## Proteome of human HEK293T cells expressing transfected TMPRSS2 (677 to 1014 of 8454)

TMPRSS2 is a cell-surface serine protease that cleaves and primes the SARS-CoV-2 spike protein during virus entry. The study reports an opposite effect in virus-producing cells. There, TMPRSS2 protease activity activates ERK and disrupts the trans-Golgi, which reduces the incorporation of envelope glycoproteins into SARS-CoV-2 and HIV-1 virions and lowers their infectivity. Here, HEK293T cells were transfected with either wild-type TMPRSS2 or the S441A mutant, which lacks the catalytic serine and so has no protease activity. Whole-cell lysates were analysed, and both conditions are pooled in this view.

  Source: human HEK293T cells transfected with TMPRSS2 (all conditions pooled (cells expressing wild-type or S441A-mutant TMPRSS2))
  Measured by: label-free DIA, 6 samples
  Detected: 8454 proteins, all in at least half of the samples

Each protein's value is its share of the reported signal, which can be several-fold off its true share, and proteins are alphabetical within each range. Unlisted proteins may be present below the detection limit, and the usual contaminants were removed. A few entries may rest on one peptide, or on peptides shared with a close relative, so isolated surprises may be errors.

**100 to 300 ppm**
  ABCE1, ATP-binding cassette sub-family E member 1
  ACADSB, Short/branched chain specific acyl-CoA dehydrogenase, mitochondrial
  ACIN1, Apoptotic chromatin condensation inducer in the nucleus
  ACOT9, Acyl-coenzyme A thioesterase 9, mitochondrial
  ACTL6A, Actin-like protein 6A
  ACTN1, Alpha-actinin-1
  ACTR1B, Beta-centractin
  ACYP1, Acylphosphatase-1
  ADH5, Alcohol dehydrogenase class-3
  ADK, Adenosine kinase
  AK4, Adenylate kinase 4, mitochondrial
  AKR1A1, Aldo-keto reductase family 1 member A1
  ALDH2, Aldehyde dehydrogenase, mitochondrial
  ALDH5A1, Succinate-semialdehyde dehydrogenase, mitochondrial
  ANXA2, Annexin A2
  APMAP, Adipocyte plasma membrane-associated protein
  ARPC2, Actin-related protein 2/3 complex subunit 2
  ASNS, Asparagine synthetase [glutamine-hydrolyzing]
  ATAD3A, ATPase family AAA domain-containing protein 3A
  ATP2A2, Sarcoplasmic/endoplasmic reticulum calcium ATPase 2
  ATP5F1D, ATP synthase F(1) complex subunit delta, mitochondrial
  ATP5MF, ATP synthase F(0) complex subunit f, mitochondrial
  BAZ1B, Tyrosine-protein kinase BAZ1B
  BCLAF1, Bcl-2-associated transcription factor 1
  BLMH, Bleomycin hydrolase
  BOLA2, BolA-like protein 2
  C11orf98, Uncharacterized protein C11orf98
  CAB39, Calcium-binding protein 39
  CARS1, Cysteine--tRNA ligase, cytoplasmic
  CBX5, Chromobox protein homolog 5
  CCDC124, Coiled-coil domain-containing protein 124
  CHAF1B, Chromatin assembly factor 1 subunit B
  CHD4, Chromodomain-helicase-DNA-binding protein 4
  CHERP, Calcium homeostasis endoplasmic reticulum protein
  CLNS1A, Methylosome subunit pICln
  CLPB, Mitochondrial disaggregase
  CNDP2, Cytosolic non-specific dipeptidase
  COPB2, Coatomer subunit beta'
  COPG1, Coatomer subunit gamma-1
  COPS2, COP9 signalosome complex subunit 2
  COPZ1, Coatomer subunit zeta-1
  COX4I1, Cytochrome c oxidase subunit 4 isoform 1, mitochondrial
  COX7A2, Cytochrome c oxidase subunit 7A2, mitochondrial
  CPSF1, Cleavage and polyadenylation specificity factor subunit 1
  CPSF6, Cleavage and polyadenylation specificity factor subunit 6
  CRYZ, Quinone oxidoreductase
  CSK, Tyrosine-protein kinase CSK
  CSNK2A2, Casein kinase II subunit alpha'
  CTH, Cystathionine gamma-lyase
  CTNND1, Catenin delta-1
  CYB5R3, NADH-cytochrome b5 reductase 3
  DDB1, DNA damage-binding protein 1
  DDX27, Probable ATP-dependent RNA helicase DDX27
  DDX46, Probable ATP-dependent RNA helicase DDX46
  DDX47, Probable ATP-dependent RNA helicase DDX47
  DFFA, DNA fragmentation factor subunit alpha
  DHFR, Dihydrofolate reductase
  DIABLO, Diablo IAP-binding mitochondrial protein
  DIS3, Exosome complex exonuclease RRP44
  DLD, Dihydrolipoyl dehydrogenase, mitochondrial
  DNAJA3, DnaJ homolog subfamily A member 3, mitochondrial
  DNAJC7, DnaJ homolog subfamily C member 7
  DNAJC9, DnaJ homolog subfamily C member 9
  DNM1L, Dynamin-1-like protein
  DNM2, Dynamin-2
  DNPEP, Aspartyl aminopeptidase
  DPYSL2, Dihydropyrimidinase-related protein 2
  DSTN, Destrin
  ECH1, Delta(3,5)-Delta(2,4)-dienoyl-CoA isomerase, mitochondrial
  ECPAS, Proteasome adapter and scaffold protein ECM29
  EIF1AX, Eukaryotic translation initiation factor 1A, X-chromosomal
  EIF3D, Eukaryotic translation initiation factor 3 subunit D
  EIF3G, Eukaryotic translation initiation factor 3 subunit G
  EIF3J, Eukaryotic translation initiation factor 3 subunit J
  EIF3K, Eukaryotic translation initiation factor 3 subunit K
  EIF5B, Eukaryotic translation initiation factor 5B
  EMC1, ER membrane protein complex subunit 1
  EMC6, ER membrane protein complex subunit 6
  EML4, Echinoderm microtubule-associated protein-like 4
  ENOPH1, Enolase-phosphatase E1
  EPHX1, Epoxide hydrolase 1
  EPRS1, Bifunctional glutamate/proline--tRNA ligase
  EXOSC10, Exosome complex component 10
  EXOSC2, Exosome complex component RRP4
  FAM98B, Protein FAM98B
  FANCI, Fanconi anemia group I protein
  FARSA, Phenylalanine--tRNA ligase alpha subunit
  FIP1L1, Pre-mRNA 3'-end-processing factor FIP1
  FIS1, Mitochondrial fission 1 protein
  FKBP5, Peptidyl-prolyl cis-trans isomerase FKBP5
  G3BP1, Ras GTPase-activating protein-binding protein 1
  GATD3, Glutamine amidotransferase-like class 1 domain-containing protein 3, mitochondrial
  GBA1, Lysosomal acid glucosylceramidase
  GBE1, 1,4-alpha-glucan-branching enzyme
  GCA, Grancalcin
  GFM1, Elongation factor G, mitochondrial
  GINS2, DNA replication complex GINS protein PSF2
  GMPPB, Mannose-1-phosphate guanylyltransferase catalytic subunit beta
  GNA11, Guanine nucleotide-binding protein subunit alpha-11
  GNL3, Guanine nucleotide-binding protein-like 3
  GNPDA1, Glucosamine-6-phosphate deaminase 1
  GPALPP1, GPALPP motifs-containing protein 1
  GRHPR, Glyoxylate reductase/hydroxypyruvate reductase
  GRWD1, Glutamate-rich WD repeat-containing protein 1
  GSR, Glutathione reductase, mitochondrial
  GSTK1, Glutathione S-transferase kappa 1
  GSTM3, Glutathione S-transferase Mu 3
  GTF2A1, Transcription initiation factor IIA subunit 1
  GTF3C1, General transcription factor 3C polypeptide 1
  GTPBP4, GTP-binding protein 4
  GUK1, Guanylate kinase
  HCFC1, Host cell factor 1
  HDGFL3, Hepatoma-derived growth factor-related protein 3
  HK1, Hexokinase-1
  HMBS, Porphobilinogen deaminase
  HMOX2, Heme oxygenase 2
  HNRNPUL2, Heterogeneous nuclear ribonucleoprotein U-like protein 2
  HOXB9, Homeobox protein Hox-B9
  HSD17B4, Peroxisomal multifunctional enzyme type 2
  HSDL2, Hydroxysteroid dehydrogenase-like protein 2
  HSPA2, Heat shock-related 70 kDa protein 2
  HSPA4L, Heat shock 70 kDa protein 4L
  IDE, Insulin-degrading enzyme
  IDH1, Isocitrate dehydrogenase [NADP] cytoplasmic
  IDH3A, Isocitrate dehydrogenase [NAD] subunit alpha, mitochondrial
  IMMT, MICOS complex subunit MIC60
  ISOC1, Isochorismatase domain-containing protein 1
  ISYNA1, Inositol-3-phosphate synthase 1
  KCTD12, BTB/POZ domain-containing protein KCTD12
  KIF4A, Chromosome-associated kinesin KIF4A
  KIF5B, Kinesin-1 heavy chain
  LAMTOR1, Ragulator complex protein LAMTOR1
  LANCL1, Glutathione S-transferase LANCL1
  LAP3, Cytosol aminopeptidase
  LARP1, La-related protein 1
  LAS1L, Ribosomal biogenesis protein LAS1L
  LASP1, LIM and SH3 domain protein 1
  LMAN2, Vesicular integral-membrane protein VIP36
  LMNA, Prelamin-A/C
  LRRC59, Leucine-rich repeat-containing protein 59
  LUC7L2, Putative RNA-binding protein Luc7-like 2
  LYAR, Cell growth-regulating nucleolar protein
  LYPLA1, Acyl-protein thioesterase 1
  MAD2L1, Mitotic spindle assembly checkpoint protein MAD2A
  MARCKS, Myristoylated alanine-rich C-kinase substrate
  MCAT, Malonyl-CoA-acyl carrier protein transacylase, mitochondrial
  MCM7, DNA replication licensing factor MCM7
  MCTS1, Malignant T-cell-amplified sequence 1
  MDC1, Mediator of DNA damage checkpoint protein 1
  MOGS, Mannosyl-oligosaccharide glucosidase
  MPI, Mannose-6-phosphate isomerase
  MRE11, Double-strand break repair protein MRE11
  MRPL39, Large ribosomal subunit protein mL39
  MRPL47, Large ribosomal subunit protein uL29m
  MRPL49, Large ribosomal subunit protein mL49
  MRPS17, Small ribosomal subunit protein uS17m
  MRPS23, Small ribosomal subunit protein mS23
  MSN, Moesin
  MTA2, Metastasis-associated protein MTA2
  MTAP, S-methyl-5'-thioadenosine phosphorylase
  MTREX, Exosome RNA helicase MTR4
  MTX2, Metaxin-2
  MYEF2, Myelin expression factor 2
  NAE1, NEDD8-activating enzyme E1 regulatory subunit
  NAMPT, Nicotinamide phosphoribosyltransferase
  NASP, Nuclear autoantigenic sperm protein
  NAT10, RNA cytidine acetyltransferase
  NDUFAB1, Acyl carrier protein, mitochondrial
  NDUFAF3, NADH dehydrogenase [ubiquinone] 1 alpha subcomplex assembly factor 3
  NDUFAF4, NADH dehydrogenase [ubiquinone] 1 alpha subcomplex assembly factor 4
  NDUFS2, NADH dehydrogenase [ubiquinone] iron-sulfur protein 2, mitochondrial
  NEDD8, Ubiquitin-like protein NEDD8
  NIF3L1, NIF3-like protein 1
  NMT1, Glycylpeptide N-tetradecanoyltransferase 1
  NONO, Non-POU domain-containing octamer-binding protein
  NOP56, Nucleolar protein 56
  NOP58, Nucleolar protein 58
  NSUN2, RNA cytosine C(5)-methyltransferase NSUN2
  NT5DC1, 5'-nucleotidase domain-containing protein 1
  NUP107, Nuclear pore complex protein Nup107
  NUP155, Nuclear pore complex protein Nup155
  NUP160, Nuclear pore complex protein Nup160
  NUP205, Nuclear pore complex protein Nup205
  NUP210, Nuclear pore membrane glycoprotein 210
  OAT, Ornithine aminotransferase, mitochondrial
  OGDH, 2-oxoglutarate dehydrogenase complex component E1
  OSBPL8, Oxysterol-binding protein-related protein 8
  OTUB1, Ubiquitin thioesterase OTUB1
  OXCT1, Succinyl-CoA:3-ketoacid coenzyme A transferase 1, mitochondrial
  PAFAH1B1, Platelet-activating factor acetylhydrolase IB subunit beta
  PAK2, Serine/threonine-protein kinase PAK 2
  PCK2, Phosphoenolpyruvate carboxykinase [GTP], mitochondrial
  PDCD11, Protein RRP5 homolog
  PDHB, Pyruvate dehydrogenase E1 component subunit beta, mitochondrial
  PDLIM5, PDZ and LIM domain protein 5
  PFKL, ATP-dependent 6-phosphofructokinase, liver type
  PFKM, ATP-dependent 6-phosphofructokinase, muscle type
  PGLS, 6-phosphogluconolactonase
  PGM2, Phosphopentomutase
  PHF6, PHD finger protein 6
  PIN4, Peptidyl-prolyl cis-trans isomerase NIMA-interacting 4
  PLD3, 5'-3' exonuclease PLD3
  PNN, Pinin
  PNP, Purine nucleoside phosphorylase
  PPFIA1, Liprin-alpha-1
  PPME1, Protein phosphatase methylesterase 1
  PPP1CB, Serine/threonine-protein phosphatase PP1-beta catalytic subunit
  PPP2CB/PPP2CA, Serine/threonine-protein phosphatase 2A catalytic subunit beta isoform
  PPP5C, Serine/threonine-protein phosphatase 5
  PRKACA, cAMP-dependent protein kinase catalytic subunit alpha
  PRKAR2A, cAMP-dependent protein kinase type II-alpha regulatory subunit
  PRMT5, Protein arginine N-methyltransferase 5
  PRP4K, Serine/threonine-protein kinase PRP4 homolog
  PRPF3, U4/U6 small nuclear ribonucleoprotein Prp3
  PRPF4, U4/U6 small nuclear ribonucleoprotein Prp4
  PRPF40A, Pre-mRNA-processing factor 40 homolog A
  PRPSAP1, Phosphoribosyl pyrophosphate synthase-associated protein 1
  PRRC2A, Protein PRRC2A
  PSMA3, Proteasome subunit alpha type-3
  PSMB5, Proteasome subunit beta type-5
  PSMC1, 26S proteasome regulatory subunit 4
  PSMD10, 26S proteasome non-ATPase regulatory subunit 10
  PSMD13, 26S proteasome non-ATPase regulatory subunit 13
  PSMD4, 26S proteasome non-ATPase regulatory subunit 4
  PSMD6, 26S proteasome non-ATPase regulatory subunit 6
  PSME3, Proteasome activator complex subunit 3
  PTCD3, Small ribosomal subunit protein mS39
  PUS1, Pseudouridylate synthase 1 homolog
  QKI, KH domain-containing RNA-binding protein QKI
  QNG1, Queuosine 5'-phosphate N-glycosylase/hydrolase
  RAB11A/RAB11B, Ras-related protein Rab-11A
  RAB21, Ras-related protein Rab-21
  RAB9A, Ras-related protein Rab-9A
  RAC1, Ras-related C3 botulinum toxin substrate 1
  RBM15, RNA-binding protein 15
  RBM26, RNA-binding protein 26
  RBM34, RNA-binding protein 34
  RBM42, RNA-binding protein 42
  RDH11, Retinol dehydrogenase 11
  REEP5, Receptor expression-enhancing protein 5
  RFC4, Replication factor C subunit 4
  RHEB, GTP-binding protein Rheb
  RNH1, Ribonuclease inhibitor
  RPA3, Replication protein A 14 kDa subunit
  RPL28, Large ribosomal subunit protein eL28
  RPL31, Large ribosomal subunit protein eL31
  RPL8, Large ribosomal subunit protein uL2
  RPP30, Ribonuclease P protein subunit p30
  RPRD1A, Regulation of nuclear pre-mRNA domain-containing protein 1A
  RPRD1B, Regulation of nuclear pre-mRNA domain-containing protein 1B
  RTCA, RNA 3'-terminal phosphate cyclase
  SAAL1, Protein SAAL1
  SAE1, SUMO-activating enzyme subunit 1
  SCFD1, Sec1 family domain-containing protein 1
  SDHB, Succinate dehydrogenase [ubiquinone] iron-sulfur subunit, mitochondrial
  SEC11A, Signal peptidase complex catalytic subunit SEC11A
  SEC23IP, SEC23-interacting protein
  SEPHS1, Selenide, water dikinase 1
  SERBP1, SERPINE1 mRNA-binding protein 1
  SERPINB6, Serpin B6
  SF3B1, Splicing factor 3B subunit 1
  SF3B6, Splicing factor 3B subunit 6
  SLC12A2, Solute carrier family 12 member 2
  SLC25A1, Tricarboxylate transport protein, mitochondrial
  SLC25A13, Electrogenic aspartate/glutamate antiporter SLC25A13, mitochondrial
  SLC25A4, ADP/ATP translocase 1
  SLC7A1, High affinity cationic amino acid transporter 1
  SLK, STE20-like serine/threonine-protein kinase
  SMARCA4, SWI/SNF-related matrix-associated actin-dependent regulator of chromatin subfamily A member 4
  SMC1A, Structural maintenance of chromosomes protein 1A
  SND1, Staphylococcal nuclease domain-containing protein 1
  SNRPB, Small nuclear ribonucleoprotein-associated proteins B and B'
  SNRPD1, Small nuclear ribonucleoprotein Sm D1
  SNRPF, Small nuclear ribonucleoprotein F
  SNX1, Sorting nexin-1
  SNX6, Sorting nexin-6
  SPCS1, Signal peptidase complex subunit 1
  SPCS3, Signal peptidase complex subunit 3
  SPTAN1, Spectrin alpha chain, non-erythrocytic 1
  SPTBN1, Spectrin beta chain, non-erythrocytic 1
  SRP54, Signal recognition particle subunit SRP54
  SRP9, Signal recognition particle 9 kDa protein
  SRSF12, Serine/arginine-rich splicing factor 12
  SRSF6, Serine/arginine-rich splicing factor 6
  SSR4, Translocon-associated protein subunit delta
  STAG2, Cohesin subunit SA-2
  STAU1, Double-stranded RNA-binding protein Staufen homolog 1
  STK26, Serine/threonine-protein kinase 26
  STOML2, Stomatin-like protein 2, mitochondrial
  SUCLG2, Succinate--CoA ligase [GDP-forming] subunit beta, mitochondrial
  SUPT6H, Transcription elongation factor SPT6
  TBCA, Tubulin-specific chaperone A
  TCEA1, Transcription elongation factor A protein 1
  TCERG1, Transcription elongation regulator 1
  TIGAR, Fructose-2,6-bisphosphatase TIGAR
  TIMM50, Mitochondrial import inner membrane translocase subunit TIM50
  TMED10, Transmembrane emp24 domain-containing protein 10
  TMED5, Transmembrane emp24 domain-containing protein 5
  TMEM109, Voltage-gated monoatomic cation channel TMEM109
  TMEM263, Transmembrane protein 263
  TMTC3, Protein O-mannosyl-transferase TMTC3
  TOMM40, Mitochondrial import receptor subunit TOM40 homolog
  TPM1, Tropomyosin alpha-1 chain
  TPP2, Tripeptidyl-peptidase 2
  TPX2, Targeting protein for Xklp2
  TRIP13, Pachytene checkpoint protein 2 homolog
  TRIR, Telomerase RNA component interacting RNase
  TRMT10C, tRNA methyltransferase 10 homolog C
  TRUB1, Pseudouridylate synthase TRUB1
  TST, Thiosulfate sulfurtransferase
  TXNDC12, Thioredoxin domain-containing protein 12
  TXNDC17, Thioredoxin domain-containing protein 17
  U2SURP, U2 snRNP-associated SURP motif-containing protein
  UBE2S, Ubiquitin-conjugating enzyme E2 S
  UBFD1, Ubiquitin domain-containing protein UBFD1
  UCHL5, Ubiquitin carboxyl-terminal hydrolase isozyme L5
  UFD1, Ubiquitin recognition factor in ER-associated degradation protein 1
  UGGT1, UDP-glucose:glycoprotein glucosyltransferase 1
  UMPS, Uridine 5'-monophosphate synthase
  UQCC2, Ubiquinol-cytochrome c reductase complex assembly factor 2
  USP14, Ubiquitin carboxyl-terminal hydrolase 14
  USP7, Ubiquitin carboxyl-terminal hydrolase 7
  USP9X, Ubiquitin carboxyl-terminal hydrolase 9X
  UTP4, U3 small nucleolar RNA-associated protein 4 homolog
  VAPB, Vesicle-associated membrane protein-associated protein B/C
  VAT1, Synaptic vesicle membrane protein VAT-1 homolog
  VCL, Vinculin
  VMA21, Vacuolar ATPase assembly integral membrane protein VMA21
  VPS26A, Vacuolar protein sorting-associated protein 26A
  VPS45, Vacuolar protein sorting-associated protein 45
  VPS4A, Vacuolar protein sorting-associated protein 4A
  VRK1, Serine/threonine-protein kinase VRK1
  WDR36, WD repeat-containing protein 36
  WDR43, WD repeat-containing protein 43
  XPO7, Exportin-7
  ZC3H11A, Zinc finger CCCH domain-containing protein 11A
  ZFR, Zinc finger RNA-binding protein
  ZNF428, Zinc finger protein 428